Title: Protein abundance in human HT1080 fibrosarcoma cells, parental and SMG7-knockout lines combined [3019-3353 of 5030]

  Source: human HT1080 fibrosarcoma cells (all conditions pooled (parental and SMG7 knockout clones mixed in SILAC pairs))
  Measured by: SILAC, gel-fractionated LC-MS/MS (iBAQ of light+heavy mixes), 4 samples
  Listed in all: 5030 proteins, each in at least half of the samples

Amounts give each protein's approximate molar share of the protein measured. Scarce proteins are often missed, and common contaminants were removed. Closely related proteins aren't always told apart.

gene name	description	share (ppm)	detected in
TAB1	TGF-beta-activated kinase 1 and MAP3K7-binding protein 1	9.9	4/4
PPP2R1B	Serine/threonine-protein phosphatase 2A 65 kDa regulatory subunit A beta isoform	9.9	4/4
DBR1	Lariat debranching enzyme	9.9	4/4
RTN1	Reticulon-1	9.9	4/4
NCOA5	Nuclear receptor coactivator 5	9.9	4/4
HERC4	Probable E3 ubiquitin-protein ligase HERC4	9.9	4/4
NFYC	Nuclear transcription factor Y subunit gamma	9.9	4/4
TIMM17A	Mitochondrial import inner membrane translocase subunit Tim17-A	9.9	4/4
MRPL10	Large ribosomal subunit protein uL10m	9.8	4/4
TMX4	Thioredoxin-related transmembrane protein 4	9.8	4/4
PREB	Guanine nucleotide-exchange factor SEC12	9.8	4/4
POP4	Ribonuclease P protein subunit p29	9.8	4/4
HCFC1	Host cell factor 1	9.8	4/4
HOOK3	Protein Hook homolog 3	9.7	4/4
WDR3	WD repeat-containing protein 3	9.7	4/4
VPS33B	Vacuolar protein sorting-associated protein 33B	9.7	4/4
EPM2AIP1	EPM2A-interacting protein 1	9.7	3/4
RABL3	Rab-like protein 3	9.6	4/4
MAX	Protein max	9.6	4/4
TELO2	Telomere length regulation protein TEL2 homolog	9.6	4/4
LZTFL1	Leucine zipper transcription factor-like protein 1	9.6	4/4
GNL2	Nucleolar GTP-binding protein 2	9.6	4/4
VMA12	Vacuolar ATPase assembly protein VMA12	9.6	4/4
SAMHD1	Deoxynucleoside triphosphate triphosphohydrolase SAMHD1	9.6	4/4
RNF7	RING-box protein 2	9.6	4/4
DNMBP	Dynamin-binding protein	9.6	4/4
IMPDH1	Inosine-5'-monophosphate dehydrogenase 1	9.6	4/4
METTL3	N(6)-adenosine-methyltransferase catalytic subunit METTL3	9.5	4/4
RBM12	RNA-binding protein 12	9.5	4/4
SYNGR2	Synaptogyrin-2	9.5	4/4
ARFGAP3	ADP-ribosylation factor GTPase-activating protein 3	9.5	4/4
HPF1	Histone PARylation factor 1	9.5	4/4
SPC24	Kinetochore protein Spc24	9.5	4/4
WDR55	WD repeat-containing protein 55	9.5	4/4
COMMD6	COMM domain-containing protein 6	9.5	4/4
CWC27	Spliceosome-associated protein CWC27 homolog	9.5	4/4
WASL	Actin nucleation-promoting factor WASL	9.5	4/4
MRGBP	MRG/MORF4L-binding protein	9.5	4/4
IRF2BP1	Interferon regulatory factor 2-binding protein 1	9.5	4/4
PGPEP1	Pyroglutamyl-peptidase 1	9.4	4/4
NOC3L	Nucleolar complex protein 3 homolog	9.4	4/4
MFAP1	Microfibrillar-associated protein 1	9.4	4/4
EDC4	Enhancer of mRNA-decapping protein 4	9.4	4/4
GATAD2A	Transcriptional repressor p66-alpha	9.4	4/4
TRMT1	tRNA (guanine(26)-N(2))-dimethyltransferase	9.4	4/4
PIGK	GPI-anchor transamidase	9.4	4/4
AKT1	RAC-alpha serine/threonine-protein kinase	9.3	4/4
GPATCH11	G patch domain-containing protein 11	9.3	4/4
WTAP	Pre-mRNA-splicing regulator WTAP	9.3	4/4
NAXD	ATP-dependent (S)-NAD(P)H-hydrate dehydratase	9.3	4/4
AIRIM	AFG2-interacting ribosome maturation factor	9.3	4/4
WDR75	WD repeat-containing protein 75	9.3	4/4
TIMM21	Mitochondrial import inner membrane translocase subunit Tim21	9.3	4/4
FNTB	Protein farnesyltransferase subunit beta	9.3	4/4
VPS26C	Vacuolar protein sorting-associated protein 26C	9.3	4/4
NT5DC3	5'-nucleotidase domain-containing protein 3	9.3	4/4
SDSL	Serine dehydratase-like	9.3	4/4
PUS1	Pseudouridylate synthase 1 homolog	9.3	4/4
UHRF1	E3 ubiquitin-protein ligase UHRF1	9.2	4/4
CDC23	Cell division cycle protein 23 homolog	9.2	4/4
RNF14	E3 ubiquitin-protein ligase RNF14	9.2	4/4
CCNB1	G2/mitotic-specific cyclin-B1	9.2	4/4
SNX17	Sorting nexin-17	9.2	4/4
GPHN	Gephyrin	9.2	4/4
NECTIN2	Nectin-2	9.2	4/4
RIMOC1	RAB7A-interacting MON1-CCZ1 complex subunit 1	9.2	4/4
CDC20	Cell division cycle protein 20 homolog	9.2	4/4
COMMD10	COMM domain-containing protein 10	9.1	4/4
PDS5B	Sister chromatid cohesion protein PDS5 homolog B	9.1	4/4
TIMM17B	Mitochondrial import inner membrane translocase subunit Tim17-B	9.1	4/4
YIF1A	Protein YIF1A	9.1	3/4
STAM2	Signal transducing adapter molecule 2	9.1	4/4
RBMS1/RBMS3	RNA-binding motif, single-stranded-interacting protein 1	9.1	4/4
PDXDC1	Pyridoxal-dependent decarboxylase domain-containing protein 1	9.1	4/4
SEC63	Translocation protein SEC63 homolog	9.1	4/4
ARFGEF1	Brefeldin A-inhibited guanine nucleotide-exchange protein 1	9.1	4/4
APOBEC3B	DNA dC->dU-editing enzyme APOBEC-3B	9.1	4/4
VMA22	Vacuolar ATPase assembly protein VMA22	9	4/4
RABGAP1	Rab GTPase-activating protein 1	9	4/4
ARAP1	Arf-GAP with Rho-GAP domain, ANK repeat and PH domain-containing protein 1	9	4/4
BABAM1	BRISC and BRCA1-A complex member 1	9	4/4
GNE	Bifunctional UDP-N-acetylglucosamine 2-epimerase/N-acetylmannosamine kinase	9	4/4
FNDC3B	Fibronectin type III domain-containing protein 3B	9	4/4
YPEL5	Protein yippee-like 5	8.9	4/4
C1orf174	UPF0688 protein C1orf174	8.9	4/4
PLEKHF1	Pleckstrin homology domain-containing family F member 1	8.9	4/4
EHD2	EH domain-containing protein 2	8.9	4/4
ELP1	Elongator complex protein 1	8.9	4/4
PET100	Protein PET100 homolog, mitochondrial	8.9	3/4
THTPA	Thiamine-triphosphatase	8.9	4/4
FOSL2	Fos-related antigen 2	8.8	3/4
TFB1M	Dimethyladenosine transferase 1, mitochondrial	8.8	4/4
NT5DC2	5'-nucleotidase domain-containing protein 2	8.8	4/4
POLR1G	DNA-directed RNA polymerase I subunit RPA34	8.8	4/4
OTULIN	Ubiquitin thioesterase otulin	8.8	4/4
GPN1	GPN-loop GTPase 1	8.8	4/4
HGH1	Protein HGH1 homolog	8.8	4/4
LAMC1	Laminin subunit gamma-1	8.8	4/4
AAR2	Protein AAR2 homolog	8.8	4/4
KIAA2013	Uncharacterized protein KIAA2013	8.8	4/4
SLC2A14/SLC2A3	Solute carrier family 2, facilitated glucose transporter member 14	8.7	4/4
CCDC127	Coiled-coil domain-containing protein 127	8.6	4/4
PLXNB2	Plexin-B2	8.6	4/4
MNAT1	CDK-activating kinase assembly factor MAT1	8.6	4/4
SRFBP1	Serum response factor-binding protein 1	8.6	4/4
NUFIP2	FMR1-interacting protein NUFIP2	8.6	4/4
NOL10	Nucleolar protein 10	8.6	4/4
YES1	Tyrosine-protein kinase Yes	8.6	4/4
CCNK	Cyclin-K	8.6	4/4
SLTM	SAFB-like transcription modulator	8.5	4/4
PPP4R3A	Serine/threonine-protein phosphatase 4 regulatory subunit 3A	8.5	4/4
SYF2	Pre-mRNA-splicing factor SYF2	8.5	4/4
LYRM2	LYR motif-containing protein 2	8.5	4/4
BAIAP2	BAR/IMD domain-containing adapter protein 2	8.5	4/4
CDKN1A	Cyclin-dependent kinase inhibitor 1	8.5	4/4
DDX54	ATP-dependent RNA helicase DDX54	8.5	4/4
GTF2A1	Transcription initiation factor IIA subunit 1	8.5	4/4
ELP2	Elongator complex protein 2	8.5	4/4
MTHFS	5-formyltetrahydrofolate cyclo-ligase	8.5	4/4
HDHD2	Haloacid dehalogenase-like hydrolase domain-containing protein 2	8.4	4/4
MARVELD1	MARVEL domain-containing protein 1	8.4	4/4
CDC16	Cell division cycle protein 16 homolog	8.4	3/4
ERI3	ERI1 exoribonuclease 3	8.4	3/4
PPCS	Phosphopantothenate--cysteine ligase	8.3	4/4
CPD	Carboxypeptidase D	8.3	4/4
CUL3	Cullin-3	8.3	4/4
ENOSF1	Mitochondrial enolase superfamily member 1	8.3	4/4
EXOC8	Exocyst complex component 8	8.3	4/4
POLE4	DNA polymerase epsilon subunit 4	8.2	4/4
THOC5	THO complex subunit 5	8.2	4/4
MAP2K3	Dual specificity mitogen-activated protein kinase kinase 3	8.2	4/4
LNPK	Endoplasmic reticulum junction formation protein lunapark	8.2	3/4
ARHGEF7	Rho guanine nucleotide exchange factor 7	8.2	4/4
ANKMY2	Ankyrin repeat and MYND domain-containing protein 2	8.2	4/4
CNTNAP1	Contactin-associated protein 1	8.2	4/4
COQ9	Ubiquinone biosynthesis protein COQ9, mitochondrial	8.2	4/4
HACL1	2-hydroxyacyl-CoA lyase 1	8.2	4/4
URM1	Ubiquitin-related modifier 1	8.2	3/4
STRN4	Striatin-4	8.2	4/4
LYSMD2	LysM and putative peptidoglycan-binding domain-containing protein 2	8.2	4/4
PLD3	5'-3' exonuclease PLD3	8.2	4/4
TRMT2A	tRNA (uracil-5-)-methyltransferase homolog A	8.2	4/4
CUL7	Cullin-7	8.1	4/4
POP1	Ribonucleases P/MRP protein subunit POP1	8.1	4/4
MON2	Protein MON2 homolog	8.1	4/4
SORBS3	Vinexin	8.1	4/4
UQCC3	Ubiquinol-cytochrome-c reductase complex assembly factor 3	8.1	3/4
PPIG	Peptidyl-prolyl cis-trans isomerase G	8.1	4/4
RETREG3	Reticulophagy regulator 3	8.1	4/4
TSEN34	tRNA-splicing endonuclease subunit Sen34	8	4/4
CCDC137	Coiled-coil domain-containing protein 137	8	4/4
PRRC2C	Protein PRRC2C	8	4/4
MED4	Mediator of RNA polymerase II transcription subunit 4	8	4/4
SURF1	Surfeit locus protein 1	8	4/4
NUDT16L1	Tudor-interacting repair regulator protein	8	4/4
STAG2	Cohesin subunit SA-2	8	4/4
TMEM70	Transmembrane protein 70, mitochondrial	8	4/4
CHMP1B	Charged multivesicular body protein 1b	8	4/4
MED11	Mediator of RNA polymerase II transcription subunit 11	8	4/4
GNG10/DNAJC25	Guanine nucleotide-binding protein G(I)/G(S)/G(O) subunit gamma-10	7.9	4/4
FRMD8/FRMD8P1	FERM domain-containing protein 8	7.9	4/4
GEMIN7	Gem-associated protein 7	7.9	4/4
MOB2	MOB kinase activator 2	7.9	4/4
TAGLN	Transgelin	7.9	4/4
C15orf40	UPF0235 protein C15orf40	7.9	3/4
LIPA	Lysosomal acid lipase/cholesteryl ester hydrolase	7.9	4/4
CMC2	COX assembly mitochondrial protein 2 homolog	7.9	4/4
OSBPL9	Oxysterol-binding protein-related protein 9	7.9	4/4
GLYR1	Cytokine-like nuclear factor N-PAC	7.9	4/4
IRF3	Interferon regulatory factor 3	7.9	4/4
LPCAT2	Lysophosphatidylcholine acyltransferase 2	7.9	4/4
FHL3	Four and a half LIM domains protein 3	7.9	4/4
HECTD1	E3 ubiquitin-protein ligase HECTD1	7.9	4/4
BRI3BP	BRI3-binding protein	7.8	4/4
CRELD2	Protein disulfide isomerase CRELD2	7.8	4/4
OGA	Protein O-GlcNAcase	7.8	4/4
SMARCD2	SWI/SNF-related matrix-associated actin-dependent regulator of chromatin subfamily D member 2	7.8	4/4
GOLGA7	Golgin subfamily A member 7	7.8	2/4
ABCD3	ATP-binding cassette sub-family D member 3	7.8	4/4
CEP170	Centrosomal protein of 170 kDa	7.7	4/4
RNF170	E3 ubiquitin-protein ligase RNF170	7.7	4/4
ARK2N	Protein ARK2N	7.7	4/4
TRIML2	Probable E3 ubiquitin-protein ligase TRIML2	7.7	3/4
GOLGA3	Golgin subfamily A member 3	7.7	4/4
MRPS18C	Small ribosomal subunit protein bS18m	7.7	3/4
NUP153	Nuclear pore complex protein Nup153	7.7	4/4
ANAPC10	Anaphase-promoting complex subunit 10	7.7	4/4
RAB3GAP1	Rab3 GTPase-activating protein catalytic subunit	7.7	4/4
MZT2B/MZT2A	Mitotic-spindle organizing protein 2B	7.7	4/4
GIGYF2	GRB10-interacting GYF protein 2	7.7	4/4
STX3	Syntaxin-3	7.7	4/4
SCFD2	Sec1 family domain-containing protein 2	7.6	4/4
NUMB	Protein numb homolog	7.6	4/4
PCLAF	PCNA-associated factor	7.6	3/4
CUTC	Copper homeostasis protein cutC homolog	7.6	4/4
UBASH3B	Ubiquitin-associated and SH3 domain-containing protein B	7.6	4/4
SUPT5H	Transcription elongation factor SPT5	7.6	4/4
SEMA7A	Semaphorin-7A	7.6	4/4
METTL16	RNA N(6)-adenosine-methyltransferase METTL16	7.6	3/4
TRIQK	Triple QxxK/R motif-containing protein	7.6	3/4
MRPL42	Large ribosomal subunit protein mL42	7.6	4/4
CIAO2A	Cytosolic iron-sulfur assembly component 2A	7.6	4/4
RNF40	E3 ubiquitin-protein ligase BRE1B	7.6	4/4
RANBP2	E3 SUMO-protein ligase RanBP2	7.6	4/4
BICD2	Protein bicaudal D homolog 2	7.6	4/4
CCNY	Cyclin-Y	7.5	3/4
STEEP1	STING ER exit protein	7.5	4/4
TOE1	Target of EGR1 protein 1	7.5	4/4
CUL5	Cullin-5	7.5	4/4
MTRR	Methionine synthase reductase	7.5	4/4
ATXN2	Ataxin-2	7.5	4/4
MPV17	Mitochondrial inner membrane protein Mpv17	7.5	4/4
DMAC2	Distal membrane-arm assembly complex protein 2	7.5	4/4
AKR1D1	Aldo-keto reductase family 1 member D1	7.4	3/4
CRNKL1	Crooked neck-like protein 1	7.4	4/4
MAN1B1	Endoplasmic reticulum mannosyl-oligosaccharide 1,2-alpha-mannosidase	7.4	4/4
INTS3	Integrator complex subunit 3	7.4	4/4
GTF2E1	General transcription factor IIE subunit 1	7.4	4/4
SLC29A1	Equilibrative nucleoside transporter 1	7.4	4/4
RMDN3	Regulator of microtubule dynamics protein 3	7.4	4/4
UBE3A	Ubiquitin-protein ligase E3A	7.4	4/4
PCK2	Phosphoenolpyruvate carboxykinase [GTP], mitochondrial	7.4	4/4
MOB3A	MOB kinase activator 3A	7.4	3/4
DLG1	Disks large homolog 1	7.3	4/4
RPF1	Ribosome production factor 1	7.3	4/4
POFUT2	GDP-fucose protein O-fucosyltransferase 2	7.3	4/4
PSMB10	Proteasome subunit beta type-10	7.3	4/4
IQGAP3	Ras GTPase-activating-like protein IQGAP3	7.3	4/4
HBS1L	HBS1-like protein	7.3	4/4
TMBIM6	Bax inhibitor 1	7.3	4/4
PPP6R1	Serine/threonine-protein phosphatase 6 regulatory subunit 1	7.3	4/4
CDC42BPB	Serine/threonine-protein kinase MRCK beta	7.3	4/4
COPZ2	Coatomer subunit zeta-2	7.2	4/4
CDCA8	Borealin	7.2	4/4
SDF2L1	Stromal cell-derived factor 2-like protein 1	7.2	4/4
KRI1	Protein KRI1 homolog	7.2	4/4
POP5	Ribonuclease P/MRP protein subunit POP5	7.2	4/4
CDK17	Cyclin-dependent kinase 17	7.2	4/4
SMAD4	Mothers against decapentaplegic homolog 4	7.2	4/4
ACOT1/ACOT2	Acyl-coenzyme A thioesterase 1	7.2	4/4
LSM14A	Protein LSM14 homolog A	7.2	4/4
UBQLN4	Ubiquilin-4	7.2	4/4
TMEM158	Transmembrane protein 158	7.2	3/4
METTL13	eEF1A lysine and N-terminal methyltransferase	7.1	4/4
ACAP2	Arf-GAP with coiled-coil, ANK repeat and PH domain-containing protein 2	7.1	4/4
CPSF4	Cleavage and polyadenylation specificity factor subunit 4	7.1	4/4
RTL8C/RTL8B	Retrotransposon Gag-like protein 8C	7.1	4/4
WASHC4	WASH complex subunit 4	7.1	4/4
ECE1	Endothelin-converting enzyme 1	7.1	4/4
MAN2A1	Alpha-mannosidase 2	7.1	4/4
PIP5K1C	Phosphatidylinositol 4-phosphate 5-kinase type-1 gamma	7.1	3/4
LARP7	La-related protein 7	7	4/4
COMMD7	COMM domain-containing protein 7	7	4/4
MAP4K4	Mitogen-activated protein kinase kinase kinase kinase 4	7	4/4
RETREG2	Reticulophagy regulator 2	7	3/4
NTAN1	Protein N-terminal asparagine amidohydrolase	7	4/4
MGAT2	Alpha-1,6-mannosyl-glycoprotein 2-beta-N-acetylglucosaminyltransferase	7	4/4
MSTO1	Protein misato homolog 1	7	4/4
SGSH	N-sulphoglucosamine sulphohydrolase	7	4/4
CYBC1	Cytochrome b-245 chaperone 1	7	2/4
MTFR1L	Mitochondrial fission regulator 1-like	7	4/4
KIF23	Kinesin-like protein KIF23	7	4/4
UPF3B	Regulator of nonsense transcripts 3B	7	4/4
DDX20	Probable ATP-dependent RNA helicase DDX20	7	4/4
PPP1R9B	Neurabin-2	7	4/4
VTI1A	Vesicle transport through interaction with t-SNAREs homolog 1A	7	3/4
UBFD1	Ubiquitin domain-containing protein UBFD1	7	2/4
NDC80	Kinetochore protein NDC80 homolog	7	4/4
METTL5	rRNA N(6)-adenosine-methyltransferase METTL5	7	3/4
HSPA13	Heat shock 70 kDa protein 13	7	4/4
TRIM65	E3 ubiquitin-protein ligase TRIM65	7	4/4
GPC1	Glypican-1	6.9	4/4
RPIA	Ribose-5-phosphate isomerase	6.9	4/4
CD70	CD70 antigen	6.9	3/4
FKBP7	Peptidyl-prolyl cis-trans isomerase FKBP7	6.9	4/4
ATXN7L3B	Ataxin-7-like protein 3B	6.9	3/4
TCF25	Ribosome quality control complex subunit TCF25	6.9	4/4
ODR4	Protein odr-4 homolog	6.9	4/4
RRM2B	Ribonucleoside-diphosphate reductase subunit M2 B	6.9	4/4
GABPA	GA-binding protein alpha chain	6.8	4/4
CROCC	Rootletin	6.8	4/4
DTX3L	E3 ubiquitin-protein ligase DTX3L	6.8	4/4
STIM1	Stromal interaction molecule 1	6.8	4/4
TBC1D24	TBC1 domain family member 24	6.8	4/4
HUS1	Checkpoint protein HUS1	6.8	4/4
WDR64	WD repeat-containing protein 64	6.8	4/4
YY1	Transcriptional repressor protein YY1	6.8	4/4
RIOK2	Serine/threonine-protein kinase RIO2	6.8	3/4
SIRT6	NAD-dependent protein deacylase sirtuin-6	6.8	4/4
GSDMD	Gasdermin-D	6.8	4/4
GTF2E2	Transcription initiation factor IIE subunit beta	6.8	4/4
SLC27A4	Long-chain fatty acid transport protein 4	6.8	4/4
TUBGCP2	Gamma-tubulin complex component 2	6.8	4/4
SLX9	Ribosome biogenesis protein SLX9 homolog	6.8	4/4
HRAS	GTPase HRas	6.8	4/4
PNKD	Probable thioesterase PNKD	6.8	3/4
HECTD3	E3 ubiquitin-protein ligase HECTD3	6.7	4/4
MCUR1	Mitochondrial calcium uniporter regulator 1	6.7	3/4
COA7	Cytochrome c oxidase assembly factor 7	6.7	4/4
SHOC2	Leucine-rich repeat protein SHOC-2	6.7	4/4
DPH2	2-(3-amino-3-carboxypropyl)histidine synthase subunit 2	6.7	4/4
MAGEA6	Melanoma-associated antigen 6	6.7	3/4
POLD1	DNA polymerase delta catalytic subunit	6.7	4/4
UTP25	U3 small nucleolar RNA-associated protein 25 homolog	6.7	4/4
MTFP1	Mitochondrial fission process protein 1	6.7	3/4
ALDH3B1	Aldehyde dehydrogenase family 3 member B1	6.7	3/4
NQO2	Ribosyldihydronicotinamide dehydrogenase [quinone]	6.7	4/4
TMUB1	Transmembrane and ubiquitin-like domain-containing protein 1	6.7	3/4
NME7	Nucleoside diphosphate kinase homolog 7	6.7	4/4
IAH1	Isoamyl acetate-hydrolyzing esterase 1 homolog	6.7	4/4
YIPF4	Protein YIPF4	6.7	4/4
AKT2	RAC-beta serine/threonine-protein kinase	6.6	4/4
MRM1	rRNA methyltransferase 1, mitochondrial	6.6	4/4
RIOX2	Ribosomal oxygenase 2	6.6	3/4
COIL	Coilin	6.6	4/4
PPIE	Peptidyl-prolyl cis-trans isomerase E	6.6	3/4
ZWILCH	Protein zwilch homolog	6.6	4/4
OTUB2	Ubiquitin thioesterase OTUB2	6.6	3/4
HDDC2	5'-deoxynucleotidase HDDC2	6.6	4/4
CDC40	Pre-mRNA-processing factor 17	6.6	4/4
ABI2	Abl interactor 2	6.5	3/4
PAK1IP1	p21-activated protein kinase-interacting protein 1	6.5	4/4
TPD52	Tumor protein D52	6.5	4/4
MT-ND4	NADH-ubiquinone oxidoreductase chain 4	6.5	4/4
CLIP1	CAP-Gly domain-containing linker protein 1	6.5	4/4
KDM1A	Lysine-specific histone demethylase 1A	6.5	4/4
CPT2	Carnitine O-palmitoyltransferase 2, mitochondrial	6.5	4/4
ISCU	Iron-sulfur cluster assembly enzyme ISCU	6.5	3/4
TMEM30A	Cell cycle control protein 50A	6.5	4/4
VPS51	Vacuolar protein sorting-associated protein 51 homolog	6.5	4/4
VAT1L	Synaptic vesicle membrane protein VAT-1 homolog-like	6.5	4/4
DIP2B	Disco-interacting protein 2 homolog B	6.5	4/4
MYO5A	Unconventional myosin-Va	6.5	4/4
URB1	Nucleolar pre-ribosomal-associated protein 1	6.5	4/4
ZNHIT2	Zinc finger HIT domain-containing protein 2	6.5	4/4